Rattus norvegicus Guanylate kinase (Guk1) [E9PTV0]

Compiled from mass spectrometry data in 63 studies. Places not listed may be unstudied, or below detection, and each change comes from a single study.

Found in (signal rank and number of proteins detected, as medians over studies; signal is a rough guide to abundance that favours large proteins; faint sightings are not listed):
* atrial cardiomyocytes [#390 of 4400 (1 study)]
* retina [#210 of 350 (1 study)]
* trigeminal ganglion [#1000 of 4800 (1 study)]
* spermatids [#1100 of 4200 (1 study)]
* cultured neuronal cells [#1300 of 6300 (1 study)]
* visual cortex [#760 of 1900 (1 study)]
* cortical neurons [#1000 of 3300 (2 studies, 560 to 1400)]
* spermatocytes [#1200 of 4300 (1 study)]
* hippocampus [#1300 of 4200 (10 studies, middle half 1200 to 1700)]
* nucleus accumbens [#1600 of 5900 (2 studies, 1100 to 2100)]
* lung [#1800 of 7600 (2 studies, 1700 to 2000)]
* cerebral cortex [#1300 of 3900 (1 study)]
* INS-1E cells [#2100 of 10000 (1 study)]
* medial prefrontal cortex [#1400 of 4500 (1 study)]
* INS-1 cells [#1600 of 5000 (1 study)]
* medial amygdala [#1500 of 4500 (1 study)]
* PC12 cells [#1400 of 3700 (2 studies, 1100 to 1600)]
* brain [#1300 of 3300 (5 studies, 1100 to 1700)]
* spinal cord [#1800 of 6700 (2 studies)]
* testis [#1500 of 4400 (2 studies)]
* submandibular gland [#1600 of 4700 (1 study)]
* spinal dorsal horn [#960 of 1700 (1 study)]
* cerebellar white matter [#1600 of 4900 (1 study)]
* heart [#1500 of 4400 (5 studies, 1200 to 2400)]
* neurointermediate lobe of pituitary [#2100 of 7400 (2 studies, 1800 to 2300)]
* frontal cortex [#1900 of 5800 (2 studies, 1800 to 2100)]
* neocortex [#1500 of 3300 (1 study)]
* oligodendrocyte precursor cells [#1500 of 3400 (1 study)]
* cardiomyocytes [#1700 of 4200 (2 studies, 1700 to 1800)]
* kidney [#1900 of 5100 (3 studies, 1700 to 2000)]
* kidney tubules [#2200 of 5900 (1 study)]
* glomerulus [#2400 of 6200 (1 study)]
* cochlea [#1400 of 2000 (1 study)]
* cerebellum molecular layer [#2300 of 5100 (1 study)]
* NR8383 cells [#2600 of 6000 (1 study)]
* left ventricle [#2500 of 5400 (1 study)]
* liver [#2300 of 3900 (4 studies, 2000 to 3200)]
* astrocytes [#2200 of 3700 (1 study)]
* Sertoli cells [#2400 of 4400 (1 study)]
* bone marrow mesenchymal stromal cells [#3100 of 7300 (1 study)]
* RCS cells [#2200 of 3400 (1 study)]
* right atrium [#3000 of 5700 (1 study)]
* right ventricle [#2900 of 5300 (1 study)]
* left atrium [#3100 of 5600 (1 study)]
* primitive heart tube [#3700 of 7100 (1 study)]
* heart primordium [#3800 of 7200 (1 study)]

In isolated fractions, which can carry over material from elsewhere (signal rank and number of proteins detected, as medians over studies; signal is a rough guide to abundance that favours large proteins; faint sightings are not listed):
* INS-1E cells, cytoplasm [#1200 of 6800 (1 study)]
* INS-1E cells, membranes [#2200 of 9300 (1 study)]

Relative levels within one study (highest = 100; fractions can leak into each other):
* testis 100, lung 79, kidney 74, skeletal muscle 34
* fractions of INS-1E cells: cytoplasm 100, whole 41, membranes 36, nucleus 7

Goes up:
* 3 days of differentiation vs undifferentiated myoblasts — membrane-enriched fraction of rat L6 myoblast cell line differentiated into myotubes — 1.4x (n=3)
* 7-day myotubes vs undifferentiated myoblasts — membrane-enriched fraction of rat L6 myoblast cell line differentiated into myotubes — 2x (n=3)

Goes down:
* Tbx18 transduction vs GFP transduction — neonatal rat ventricular myocytes in culture — 1.3x (n=5)

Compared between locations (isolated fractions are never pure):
* brain vs liver — Rattus norvegicus — 2.1x higher (n=3)
* cardiac fibroblasts vs cardiomyocytes — Rattus norvegicus — 1.6x lower (n=3)
* cytoplasm vs total lysate — Rattus norvegicus INS-1E cells — 1.8x higher (n=3)
* nucleus vs total lysate — Rattus norvegicus INS-1E cells — 6.6x lower (n=3)
* leg muscle vs kidney — Rattus norvegicus — 2x lower (n=4)
* testis vs liver — Rattus norvegicus — 1.8x higher (n=3)